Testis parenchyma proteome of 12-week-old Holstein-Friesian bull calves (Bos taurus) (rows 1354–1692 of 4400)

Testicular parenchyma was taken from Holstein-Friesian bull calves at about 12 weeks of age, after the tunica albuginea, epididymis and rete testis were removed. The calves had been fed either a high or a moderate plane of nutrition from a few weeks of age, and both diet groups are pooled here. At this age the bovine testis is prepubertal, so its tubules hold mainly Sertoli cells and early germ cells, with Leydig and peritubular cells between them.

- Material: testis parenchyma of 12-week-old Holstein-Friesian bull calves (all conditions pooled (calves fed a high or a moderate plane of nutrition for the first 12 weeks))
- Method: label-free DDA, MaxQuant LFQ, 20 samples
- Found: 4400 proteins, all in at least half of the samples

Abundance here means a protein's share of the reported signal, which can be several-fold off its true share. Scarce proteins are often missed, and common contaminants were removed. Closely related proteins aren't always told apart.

1354. LEMD2 Uncharacterized protein [E1B828]	88 ppm
1355. EIF4G3 Uncharacterized protein [E1BLC8]	88 ppm
1356. APPL1 APPL1 protein [A5PKI0]	88 ppm
1357. VTN Vitronectin [Q3ZBS7]	88 ppm
1358. SMAP Small acidic protein [Q3MHL8]	88 ppm
1359. SMARCC2 Uncharacterized protein [F1N4N6]	88 ppm
1360. STK31 Uncharacterized protein [E1BBF0]	88 ppm
1361. COQ9 Ubiquinone biosynthesis protein COQ9, mitochondrial [Q2NL34]	88 ppm
1362. PPP2CB/PPP2CA Serine/threonine-protein phosphatase 2A catalytic subunit beta isoform [Q0P594]	88 ppm
1363. STX6 STX6 protein [A2VE18]	88 ppm
1364. LSM3 U6 snRNA-associated Sm-like protein LSm3 [Q32PE9]	87 ppm
1365. DAD1 Dolichyl-diphosphooligosaccharide--protein glycosyltransferase subunit DAD1 [Q5E9C2]	87 ppm, found in 19 of 20
1366. SMARCE1 Uncharacterized protein [A5PKF6]	87 ppm
1367. LSM2 LSM2 protein [A6QQV3]	87 ppm
1368. CYRIB CYFIP-related Rac1 interactor B [Q2KJI3]	87 ppm
1369. DCHS1 Uncharacterized protein [E1B969]	87 ppm
1370. DNPEP Aspartyl aminopeptidase [Q2HJH1]	87 ppm
1371. CGNL1 Uncharacterized protein [G5E5V6]	87 ppm
1372. PCYT1A PCYT1A protein [Q2KIR5]	87 ppm
1373. KLC2 Kinesin light chain 2 [Q08DH4]	87 ppm
1374. RAD50 Uncharacterized protein [G3X6W2]	87 ppm
1375. QARS1 Glutamine--tRNA ligase [Q3MHH4]	87 ppm
1376. NSF Uncharacterized protein [F1MZU2]	86 ppm
1377. PLS3 Plastin-3 [A7E3Q8]	86 ppm
1378. MIX23 Protein MIX23 [A4FUI1]	86 ppm
1379. DLG1 Uncharacterized protein [F1MNQ3]	86 ppm
1380. SERPINB1 Leukocyte elastase inhibitor [Q1JPB0]	86 ppm
1381. SCLY Selenocysteine lyase [A2VDS1]	86 ppm
1382. ZC3H15 Zinc finger CCCH domain-containing protein 15 [Q1RMM1]	86 ppm
1383. ETHE1 Persulfide dioxygenase ETHE1, mitochondrial [Q3T094]	86 ppm
1384. FAM62A Family with sequence similarity 62 (C2 domain containing), member A [A0JN43]	86 ppm
1385. SEC24C Uncharacterized protein [E1BIU0]	86 ppm
1386. SDC2 Syndecan-2 [Q58DD4]	86 ppm
1387. EIF4E Eukaryotic translation initiation factor 4E [Q9N0T5]	85 ppm
1388. RTN3 Reticulon-3 [Q08D83]	85 ppm
1389. USP47 Uncharacterized protein [F1N1Z2]	85 ppm
1390. COPS3 COP9 signalosome complex subunit 3 [A6H7B5]	85 ppm
1391. ARPC5L Actin-related protein 2/3 complex subunit 5-like protein [Q5E963]	85 ppm
1392. PDHB Pyruvate dehydrogenase E1 component subunit beta, mitochondrial [P11966]	85 ppm
1393. PRRC2B Uncharacterized protein [E1BGB2]	85 ppm
1394. AP2A1 Uncharacterized protein [E1BMW2]	85 ppm
1395. LOC509283 E3 ubiquitin-protein ligase RNF213 [E1BHN4]	85 ppm
1396. UBTF Uncharacterized protein [F1MCZ7]	84 ppm
1397. PPP1R1A Uncharacterized protein [F1N3V8]	84 ppm, found in 15 of 20
1398. P3H3 Uncharacterized protein [E1BBC6]	84 ppm
1399. USP28 Ubiquitin specific peptidase 28 [E1BDG7]	84 ppm
1400. ENPP1 Uncharacterized protein [F1MNS5]	84 ppm
1401. SEC23A Protein transport protein Sec23A [A2VDL8]	84 ppm
1402. PYCR3 Pyrroline-5-carboxylate reductase 3 [Q58D08]	84 ppm
1403. SON Uncharacterized protein [F1MYN8]	84 ppm
1404. ACAA1 Acetyl-Coenzyme A acyltransferase 1 [Q3ZC41]	84 ppm
1405. U2AF1 Splicing factor U2AF 35 kDa subunit [A1A4K8]	84 ppm
1406. PLAA PLAA protein [A7Z055]	84 ppm
1407. RPL30 Large ribosomal subunit protein eL30 [Q3T0D5]	84 ppm
1408. CHD4 Uncharacterized protein [F1N3F6]	84 ppm
1409. UFL1 E3 UFM1-protein ligase 1 [A1A4I9]	84 ppm
1410. CROCC Uncharacterized protein [E1BBS9]	83 ppm
1411. BNIP3L BCL2/adenovirus E1B 19 kDa protein-interacting protein 3-like [Q3T013]	83 ppm
1412. CAPZA2 F-actin-capping protein subunit alpha-2 [Q5E997]	83 ppm
1413. MTFR1L Mitochondrial fission regulator 1-like [Q3ZBW7]	83 ppm
1414. BCKDHA 2-oxoisovalerate dehydrogenase subunit alpha, mitochondrial [P11178]	83 ppm
1415. CHID1 Chitinase domain-containing protein 1 [Q5EAB4]	83 ppm
1416. ATXN10 Ataxin-10 [Q2TBW0]	83 ppm
1417. SLC25A24 Mitochondrial adenyl nucleotide antiporter SLC25A24 [A5PJZ1]	83 ppm
1418. HMOX1 Heme oxygenase 1 [Q5E9F2]	83 ppm
1419. PYGB Glycogen phosphorylase, brain form [Q3B7M9]	83 ppm
1420. RAI14 Uncharacterized protein [F1N0H4]	83 ppm
1421. ATP5PO ATP synthase peripheral stalk subunit OSCP, mitochondrial [P13621]	83 ppm
1422. DNAJC9 Uncharacterized protein [F1MTK0]	82 ppm
1423. DDX46 Uncharacterized protein [F1MX40]	82 ppm
1424. DDX42 Uncharacterized protein [E1BJD2]	82 ppm
1425. WASL Actin nucleation-promoting factor WASL [Q95107]	82 ppm
1426. RABEP1 Uncharacterized protein [F1MQH8]	82 ppm
1427. FARSA FARSA protein [A7MBD4]	82 ppm
1428. KIAA0368 Proteasome adapter and scaffold protein ECM29 [F1MGK9]	82 ppm
1429. EIF3L Eukaryotic translation initiation factor 3 subunit L [Q3ZCK1]	82 ppm
1430. CCDC124 Coiled-coil domain-containing protein 124 [Q2TBV6]	82 ppm
1431. SLC25A3 Solute carrier family 25 member 3 [P12234]	82 ppm
1432. KDELC1 KDEL (Lys-Asp-Glu-Leu) containing 1 [Q0VD36]	82 ppm
1433. RPL13 Large ribosomal subunit protein eL13 [Q56JZ1]	82 ppm
1434. MGC151537 MGC151537 protein [A6QNZ5]	81 ppm, found in 19 of 20
1435. RPL38 Large ribosomal subunit protein eL38 [Q32PB9]	81 ppm
1436. VPS29 Vacuolar protein sorting-associated protein 29 [Q3T0M0]	81 ppm
1437. CHPF Hexosyltransferase [E1BMM8]	81 ppm
1438. ACADSB Short/branched chain specific acyl-CoA dehydrogenase, mitochondrial [Q5EAD4]	81 ppm
1439. ENY2 Transcription and mRNA export factor ENY2 [Q3ZBJ0]	81 ppm
1440. PREP Prolyl endopeptidase [F6QHN4]	81 ppm
1441. LDHA L-lactate dehydrogenase A chain [P19858]	81 ppm
1442. TXN2 Thioredoxin, mitochondrial [Q95108]	81 ppm
1443. CPT2 Carnitine O-palmitoyltransferase 2, mitochondrial [Q2KJB7]	81 ppm
1444. IKBKAP Elongator complex protein 1 [E1BBQ3]	81 ppm
1445. UQCRFS1 Cytochrome b-c1 complex subunit Rieske, mitochondrial [P13272]	80 ppm
1446. C5orf51 RAB7A interacting MON1-CCZ1 complex subunit 1 [E1BBG4]	80 ppm
1447. GBE1 Uncharacterized protein [F1MZP0]	80 ppm
1448. UQCR10 Cytochrome b-c1 complex subunit 9 [P00130]	80 ppm
1449. FAM129B Protein Niban 2 [F1MD34]	80 ppm
1450. CCDC8 Uncharacterized protein [F6R7X9]	80 ppm
1451. RALY RNA binding protein (Autoantigenic, hnRNP-associated with lethal yellow) short isoform [Q5E952]	80 ppm
1452. TRA2B Transformer-2 protein homolog beta [Q3ZBT6]	80 ppm
1453. TRNT1 tRNA nucleotidyl transferase, CCA-adding, 1 [Q1RML6]	80 ppm
1454. TRAF3IP3 Uncharacterized protein [F6RMH4]	80 ppm
1455. EIF2S3 Eukaryotic translation initiation factor 2 subunit 3 [Q2KHU8]	80 ppm
1456. SUCLG1 Succinate--CoA ligase [ADP/GDP-forming] subunit alpha, mitochondrial [Q58DR8]	80 ppm
1457. Q1LZF3 UPF0449 protein C19orf25 homolog	80 ppm
1458. TNS3 Uncharacterized protein [E1BFE8]	80 ppm
1459. CPPED1 Serine/threonine-protein phosphatase CPPED1 [Q58DC0]	80 ppm
1460. KCTD12 Uncharacterized protein [G3N3D4]	80 ppm
1461. ABCF1 Uncharacterized protein [E1BGH0]	79 ppm
1462. GPX8 Probable glutathione peroxidase 8 [Q2NL01]	79 ppm
1463. CSPG4 Uncharacterized protein [F1MY84]	79 ppm
1464. BACC1 BPTF-associated chromatin complex component 1 [Q32LD1]	79 ppm
1465. GOLGA5 GOLGA5 protein [A5D7A5]	79 ppm
1466. IMPA1 Inositol monophosphatase 1 [P20456]	79 ppm
1467. AEBP1 Uncharacterized protein [F1N1C7]	79 ppm
1468. DNAJC3 DnaJ homolog subfamily C member 3 [Q27968]	79 ppm
1469. MAGOH/MAGOHB Protein mago nashi homolog [Q3ZBV3]	79 ppm
1470. CLIC3 CLIC3 protein [A6QL90]	78 ppm
1471. DYNLRB1 Dynein light chain roadblock-type 1 [Q3T140]	78 ppm
1472. ARHGAP36 Rho GTPase-activating protein 36 [A7MB27]	78 ppm
1473. PAFAH1B1 Platelet-activating factor acetylhydrolase IB subunit beta [P43033]	78 ppm
1474. TOP2B DNA topoisomerase 2 [F1MU48]	78 ppm
1475. LSM6 LSM6 homolog, U6 small nuclear RNA associated (S. cerevisiae) [Q148G9]	78 ppm
1476. AFAP1L2 Actin filament-associated protein 1-like 2 [Q17R10]	77 ppm
1477. AP1M1 AP-1 complex subunit mu-1 [Q2KJ81]	77 ppm
1478. ANP32B Acidic leucine-rich nuclear phosphoprotein 32 family member B [Q3SZC6]	77 ppm
1479. EDC4 Uncharacterized protein [E1BJH1]	77 ppm
1480. CHORDC1 Cysteine and histidine-rich domain-containing protein 1 [Q29RL2]	77 ppm
1481. GSPT1 G1 to S phase transition 1 [F6Q087]	77 ppm
1482. INHA Inhibin alpha chain [P07994]	76 ppm
1483. FBL Uncharacterized protein [F1MM59]	76 ppm
1484. CD2BP2 CD2BP2 protein [A4IFR1]	76 ppm
1485. ARL6IP5 PRA1 family protein 3 [Q5E9M1]	76 ppm
1486. HSDL2 Hydroxysteroid dehydrogenase-like protein 2 [A4FUZ6]	76 ppm
1487. ZBTB8OS Protein archease [Q2YDE7]	76 ppm
1488. TUBA3 Tubulin alpha-3 chain [Q32KN8]	76 ppm
1489. HP Haptoglobin [Q2TBU0]	76 ppm, found in 18 of 20
1490. NPLOC4 Uncharacterized protein [F1N7U2]	76 ppm
1491. EMILIN2 Uncharacterized protein [E1BIP4]	75 ppm
1492. CA2 Carbonic anhydrase 2 [P00921]	75 ppm
1493. STOM Uncharacterized protein [F1N2R1]	75 ppm
1494. PDLIM1 PDZ and LIM domain protein 1 [Q5E9E1]	75 ppm
1495. ANKLE2 Uncharacterized protein [E1BFD1]	75 ppm
1496. SRP68 Signal recognition particle subunit SRP68 [A6QQW3]	75 ppm
1497. INSL3 Insulin-like 3 [O77801]	75 ppm
1498. VPS4B Vacuolar protein sorting-associated protein 4B [Q0VD48]	75 ppm
1499. RPRD1B RPRD1B protein [A6QLW3]	75 ppm
1500. GTF2F2 General transcription factor IIF subunit 2 [Q2T9L9]	75 ppm
1501. PPP1R7 Protein phosphatase 1 regulatory subunit 7 [Q3T0W4]	75 ppm
1502. GRB2 Growth factor receptor-bound protein 2 [Q3T0F9]	75 ppm
1503. PSMD6 26S proteasome non-ATPase regulatory subunit 6 [Q3T0B2]	75 ppm
1504. EML4 Uncharacterized protein [F1N1R8]	74 ppm
1505. TGFBR3 Uncharacterized protein [E1B9H5]	74 ppm
1506. RANGAP1 Uncharacterized protein [F1MFD5]	74 ppm
1507. ROBO1 Uncharacterized protein [F1N739]	74 ppm
1508. SORT1 Sortilin [E1BKZ9]	74 ppm
1509. RNPEP Uncharacterized protein [G3X743]	74 ppm
1510. LARS LARS protein [A6QLR2]	74 ppm
1511. CAD Uncharacterized protein [F1MVC0]	74 ppm
1512. NMT1 Glycylpeptide N-tetradecanoyltransferase 1 [P31717]	74 ppm
1513. DFNA5 Gasdermin E [E1BFC3]	73 ppm
1514. CD5L Uncharacterized protein [F1N514]	73 ppm
1515. SERPING1 Uncharacterized protein [E1BMJ0]	73 ppm
1516. HEBP2 Uncharacterized protein [E1BFP1]	73 ppm
1517. CAVIN3 Caveolae-associated protein 3 [A4FV37]	73 ppm
1518. DNM2 Dynamin-2 [A6H7I5]	73 ppm
1519. PSMA2 Proteasome subunit alpha type-2 [Q3T0Y5]	73 ppm
1520. MSH2 DNA mismatch repair protein Msh2 [Q3MHE4]	73 ppm
1521. NAXE NAD(P)H-hydrate epimerase [Q6QRN6]	73 ppm
1522. C19orf43 Telomerase RNA component interacting RNase [F1MHW3]	73 ppm
1523. VCAN Versican core protein [P81282]	73 ppm
1524. BAG1 BCL2-associated athanogene [Q148J7]	73 ppm
1525. PFKP ATP-dependent 6-phosphofructokinase [E1BCW3]	73 ppm
1526. NDUFA10 NADH dehydrogenase [ubiquinone] 1 alpha subcomplex subunit 10, mitochondrial [P34942]	72 ppm
1527. SAR1A Small COPII coat GTPase SAR1A [Q3T0D7]	72 ppm
1528. PURA Uncharacterized protein [E1BMW9]	72 ppm
1529. SEC61A1/SEC61A2 Protein transport protein Sec61 subunit alpha isoform 1 [Q5EA68]	72 ppm, found in 19 of 20
1530. CD34 Uncharacterized protein [F1MN25]	72 ppm
1531. DIABLO Diablo homolog (Drosophila) [Q2NL36]	72 ppm
1532. PLD3 5'-3' exonuclease PLD3 [Q2KJJ8]	72 ppm
1533. TOR1AIP2 TOR1AIP2 protein [A5PKH0]	72 ppm
1534. PSMD7 26S proteasome non-ATPase regulatory subunit 7 [Q3ZBD0]	72 ppm
1535. PPIL1 Peptidyl-prolyl cis-trans isomerase-like 1 [Q5E992]	72 ppm
1536. FUBP3 FUBP3 protein [A6QP83]	72 ppm
1537. Q2NKZ5 Probable cystatin-15	71 ppm
1538. NARS Asparagine--tRNA ligase, cytoplasmic [Q2KJG3]	71 ppm
1539. OTUD6B Uncharacterized protein [F1N0N7]	71 ppm
1540. SCO1 Protein SCO1 homolog, mitochondrial [A1A4J8]	71 ppm
1541. LOC516355 Luc7-like protein [F1MYQ8]	71 ppm
1542. CSDE1 Uncharacterized protein [F1MS94]	71 ppm
1543. GGA2 Uncharacterized protein [F1MKY0]	71 ppm, found in 16 of 20
1544. FAM169A Uncharacterized protein [F1N5F9]	71 ppm
1545. NDUFA8 NADH dehydrogenase [ubiquinone] 1 alpha subcomplex subunit 8 [P42029]	71 ppm, found in 19 of 20
1546. SNX9 Sorting nexin [F1N6W6]	71 ppm
1547. ITGB5 Integrin beta-5 [P80747]	70 ppm
1548. FBLN1 Fibulin-1 [F1MYN5]	70 ppm
1549. MINDY1 Ubiquitin carboxyl-terminal hydrolase MINDY-1 [Q2KJ22]	70 ppm
1550. PSMD12 26S proteasome non-ATPase regulatory subunit 12 [Q2KJ25]	70 ppm
1551. UQCRH Cytochrome b-c1 complex subunit 6, mitochondrial [P00126]	70 ppm, found in 19 of 20
1552. EIF3H Eukaryotic translation initiation factor 3 subunit H [Q56JZ5]	70 ppm
1553. CUX1 Homeobox protein cut-like [F1N693]	70 ppm
1554. GNPDA1 Glucosamine-6-phosphate deaminase 1 [A4FV08]	70 ppm
1555. DNAJB11 DnaJ homolog subfamily B member 11 [Q3ZBA6]	70 ppm
1556. NUP93 Nuclear pore complex protein Nup93 [A5PJZ5]	70 ppm
1557. PPFIBP1 Uncharacterized protein [F1MQQ8]	70 ppm
1558. RPA1 Replication protein A1, 70kDa [Q0VCV0]	70 ppm
1559. KPNA4 Importin subunit alpha [C1JZ67]	70 ppm
1560. TKFC Triokinase/FMN cyclase [Q58DK4]	70 ppm
1561. DDX3X Uncharacterized protein [G5E631]	69 ppm
1562. MAPRE3 Microtubule-associated protein, RP/EB family, member 3 [Q0VC55]	69 ppm
1563. COL15A1 Uncharacterized protein [F1MUC5]	69 ppm
1564. EIF6 Eukaryotic translation initiation factor 6 [Q9TU47]	69 ppm
1565. TUBB6 Tubulin beta-6 chain [Q2HJ81]	69 ppm
1566. PTGFRN Uncharacterized protein [F1MT41]	69 ppm
1567. GFPT1 Uncharacterized protein [F1MZY2]	69 ppm
1568. CSRP2 Cysteine and glycine-rich protein 2 [Q32LE9]	69 ppm
1569. NUDT14 Uridine diphosphate glucose pyrophosphatase NUDT14 [Q05B60]	69 ppm
1570. ACBD5 Acyl-CoA-binding domain-containing protein 5 [P07106]	69 ppm
1571. MAOA Amine oxidase [flavin-containing] A [P21398]	69 ppm
1572. LRRFIP1 LRRFIP1 protein [A6QP40]	69 ppm
1573. USE1 Unconventional SNARE in the ER 1 homolog (S. cerevisiae) [Q148D2]	69 ppm
1574. CARS CARS protein [A4FUC8]	69 ppm
1575. MAP2 Microtubule-associated protein [F1MEW3]	68 ppm
1576. RSF1 Uncharacterized protein [F1MLK1]	68 ppm
1577. TGFBI Transforming growth factor-beta-induced protein ig-h3 [P55906]	68 ppm
1578. POMP Proteasome maturation protein [Q3SZV5]	68 ppm
1579. KGD4 Alpha-ketoglutarate dehydrogenase component 4 [P82908]	68 ppm
1580. FATE1 Fetal and adult testis-expressed transcript protein homolog [Q95LA0]	68 ppm
1581. ATP13A1 Cation-transporting ATPase [F1MYA8]	68 ppm
1582. CMC1 COX assembly mitochondrial protein homolog [Q3SZM6]	68 ppm, found in 19 of 20
1583. PGM3 Phosphoacetylglucosamine mutase [F1MS56]	68 ppm
1584. PPP2R2A Serine/threonine-protein phosphatase 2A 55 kDa regulatory subunit B [F1MG56]	68 ppm
1585. ADA Adenosine deaminase [A6H7A2]	68 ppm
1586. ECI2 Uncharacterized protein [F1MWY9]	68 ppm
1587. FKBP8 Peptidylprolyl isomerase [F1N2P6]	68 ppm
1588. ARMH4 Armadillo-like helical domain-containing protein 4 [Q2TA21]	67 ppm
1589. PDXK Pyridoxal kinase [Q0II59]	67 ppm
1590. ARSE Uncharacterized protein [G5E629]	67 ppm
1591. CWC15 Spliceosome-associated protein CWC15 homolog [Q2KJD3]	67 ppm
1592. RAB11FIP1 Uncharacterized protein [E1BKQ2]	67 ppm
1593. COPS6 COP9 signalosome complex subunit 6 [A6QQ21]	67 ppm
1594. TXNRD2 Thioredoxin reductase 2, mitochondrial [Q9N2I8]	67 ppm
1595. TST Thiosulfate sulfurtransferase [P00586]	67 ppm
1596. GUK1 Guanylate kinase [P46195]	67 ppm
1597. EIF3F Eukaryotic translation initiation factor 3 subunit F [E1BLZ8]	67 ppm
1598. TAP1 Uncharacterized protein [A6QPZ6]	67 ppm
1599. RCSD1 CapZ-interacting protein [Q3ZBT0]	67 ppm
1600. PFAS Uncharacterized protein [F1N4K1]	67 ppm
1601. MYL9 Myosin regulatory light polypeptide 9 [Q1LZF9]	67 ppm
1602. MYO9B Uncharacterized protein [E1BNV7]	67 ppm
1603. IMPDH2 Inosine-5'-monophosphate dehydrogenase 2 [Q3SWY3]	67 ppm
1604. NDUFS3 NADH dehydrogenase [ubiquinone] iron-sulfur protein 3, mitochondrial [P23709]	67 ppm
1605. PITRM1 Uncharacterized protein [F1MFA3]	66 ppm
1606. GJA1 Gap junction alpha-1 protein [P18246]	66 ppm
1607. TXNDC17 Uncharacterized protein [F1MHF7]	66 ppm, found in 18 of 20
1608. CROT Peroxisomal carnitine O-octanoyltransferase [O19094]	66 ppm
1609. TGM2 Protein-glutamine gamma-glutamyltransferase 2 [P51176]	66 ppm
1610. S100A14 Protein S100-A14 [Q3MHP3]	66 ppm
1611. PIN1 Peptidyl-prolyl cis-trans isomerase NIMA-interacting 1 [Q5BIN5]	66 ppm
1612. SBDS Ribosome maturation protein SBDS [Q3SWZ6]	65 ppm
1613. FTL Ferritin light chain [O46415]	65 ppm
1614. S100A4 Protein S100-A4 [P35466]	65 ppm
1615. SYNE3 Uncharacterized protein [E1BJU6]	65 ppm
1616. EIF4G2 Eukaryotic translation initiation factor 4 gamma 2 [Q95L46]	65 ppm
1617. ZNF207 Uncharacterized protein [F1MVH9]	65 ppm
1618. PPM1A Protein phosphatase 1A [O62829]	65 ppm
1619. QDPR Dihydropteridine reductase [Q3T0Z7]	65 ppm
1620. DNAJC5 DnaJ homolog subfamily C member 5 [Q29455]	65 ppm
1621. TXLNA Uncharacterized protein [E1BGS4]	65 ppm
1622. COL4A2 Collagen alpha-2(IV) chain [F1N7Q7]	65 ppm
1623. PDXDC1 Pyridoxal-dependent decarboxylase domain-containing protein 1 [A7MBC2]	65 ppm
1624. ARPC3 Actin-related protein 2/3 complex subunit 3 [Q3T035]	65 ppm
1625. ACTL6A ACTL6A protein [A4IFJ8]	65 ppm
1626. MRPS31 Small ribosomal subunit protein mS31 [P82925]	65 ppm
1627. CLNS1A Chloride channel, nucleotide-sensitive, 1A [Q1LZ90]	65 ppm
1628. VTA1 Vacuolar protein sorting-associated protein VTA1 homolog [Q32L63]	65 ppm
1629. CD74 CD74 molecule, major histocompatibility complex, class II invariant chain [Q29630]	65 ppm
1630. SCIN Scinderin [Q28046]	64 ppm
1631. AKAP1 Uncharacterized protein [E1BMU6]	64 ppm
1632. PSMD14 Proteasome (Prosome, macropain) 26S subunit, non-ATPase, 14 [Q17QP9]	64 ppm
1633. ATP5MG ATP synthase F(0) complex subunit g, mitochondrial [Q28852]	64 ppm
1634. E1BNK6 Uncharacterized protein	64 ppm
1635. EPB41 Protein 4.1 [F1MCU4]	64 ppm
1636. POFUT2 Uncharacterized protein [F1MPI4]	64 ppm
1637. SLC29A1 Solute carrier family 29 (Nucleoside transporters), member 1 [Q3ZC83]	64 ppm
1638. ApoN ApoN protein [Q2KIH2]	64 ppm, found in 17 of 20
1639. NAXD ATP-dependent (S)-NAD(P)H-hydrate dehydratase [E1BNQ4]	64 ppm
1640. PAPSS1 3-phosphoadenosine 5-phosphosulfate synthase 1 [Q3T0J0]	64 ppm
1641. PPP3R1 Calcineurin subunit B type 1 [P63099]	64 ppm
1642. ZCCHC8 Uncharacterized protein [F1MM78]	64 ppm
1643. SART3 Uncharacterized protein [F1N0I9]	64 ppm
1644. HTATSF1 Uncharacterized protein [G3N370]	64 ppm
1645. LNPEP Aminopeptidase [F1N1Q8]	63 ppm
1646. SRP72 Signal recognition particle subunit SRP72 [E1BB38]	63 ppm
1647. EPB41L1 Uncharacterized protein [F1N611]	63 ppm
1648. OXSR1 Uncharacterized protein [F1MYV9]	63 ppm
1649. ERLEC1 Uncharacterized protein [F1MGK3]	63 ppm
1650. TSC22D3 Uncharacterized protein [G3MY81]	63 ppm
1651. RSU1 Ras suppressor protein 1 [Q5E9C0]	63 ppm
1652. IKBKG NF-kappa-B essential modulator [Q95KU9]	63 ppm
1653. MGC142781 Carnitine acetyltransferase [Q08DN5]	63 ppm
1654. SNRPA1 SNRPA1 protein [A6H788]	63 ppm
1655. PXN Uncharacterized protein [F1MFD1]	63 ppm
1656. ETF1 Eukaryotic peptide chain release factor subunit 1 [Q0VCX5]	63 ppm
1657. UBE2M NEDD8-conjugating enzyme Ubc12 [A3KN22]	63 ppm
1658. GNAS Guanine nucleotide-binding protein G(s) subunit alpha isoforms short [P04896]	63 ppm
1659. ADPRS ADP-ribosylhydrolase ARH3 [Q3SYV9]	63 ppm
1660. LIN7C Protein lin-7 homolog C [Q0P5F3]	63 ppm
1661. AP2A2 AP-2 complex subunit alpha-2 [Q0VCK5]	63 ppm
1662. ROCK1 Rho-associated protein kinase [F1MF50]	62 ppm, found in 18 of 20
1663. UBE2D3/UBE2D2 Ubiquitin-conjugating enzyme E2 D3 [Q3ZCF7]	62 ppm, found in 18 of 20
1664. SERPINI1 Uncharacterized protein [E1BCA5]	62 ppm
1665. LGMN Legumain [Q95M12]	62 ppm
1666. GART Trifunctional purine biosynthetic protein adenosine-3 [Q59A32]	62 ppm
1667. P3H4 Uncharacterized protein [F1MC10]	62 ppm
1668. GM2A Uncharacterized protein [E1BI28]	62 ppm
1669. FUNDC2 FUN14 domain-containing protein 2 [Q8MJN0]	62 ppm
1670. SMARCA2 SMARCA2 protein [A5PKK5]	62 ppm
1671. RPS24 Small ribosomal subunit protein eS24 [Q56JU9]	62 ppm
1672. UQCC2 Ubiquinol-cytochrome c reductase complex assembly factor 2 [Q3SZ13]	62 ppm
1673. RPL34 Uncharacterized protein [F1ML72]	62 ppm, found in 19 of 20
1674. CCDC91 Uncharacterized protein [F1MW55]	62 ppm
1675. EIF3M Eukaryotic translation initiation factor 3 subunit M [Q3T148]	62 ppm
1676. FXYD6 FXYD domain-containing ion transport regulator 6 [Q3MHZ5]	62 ppm
1677. GLRX Glutaredoxin-1 [P10575]	61 ppm, found in 19 of 20
1678. POLE3 DNA polymerase epsilon subunit 3 [Q3SZN5]	61 ppm, found in 19 of 20
1679. C1orf50 Uncharacterized protein [F1MZT6]	61 ppm
1680. SEPTIN10 Septin-10 [Q2KJB1]	61 ppm
1681. PRPSAP1 Phosphoribosyl pyrophosphate synthase-associated protein 1 [Q08DW2]	61 ppm
1682. R3HCC1 Uncharacterized protein [F1MFT2]	61 ppm
1683. DMRT1 Doublesex and mab-3 related transcription factor 1 [C0LZJ1]	61 ppm
1684. AGPAT3 Uncharacterized protein [G5E5P6]	61 ppm, found in 18 of 20
1685. TIMM44 Mitochondrial import inner membrane translocase subunit TIM44 [E1B844]	61 ppm
1686. MRPL41 MRPL41 protein [A5PJ71]	61 ppm
1687. MAP7D3 Uncharacterized protein [F1N469]	61 ppm
1688. SYNJ2BP Synaptojanin-2-binding protein [Q3T0C9]	61 ppm
1689. FXN Frataxin, mitochondrial [Q05B87]	61 ppm, found in 19 of 20
1690. SRSF7 Serine/arginine-rich splicing factor 7 [Q3T106]	60 ppm
1691. PACSIN3 Uncharacterized protein [E1BK71]	60 ppm
1692. ARPP19 cAMP-regulated phosphoprotein 19 [Q28055]	60 ppm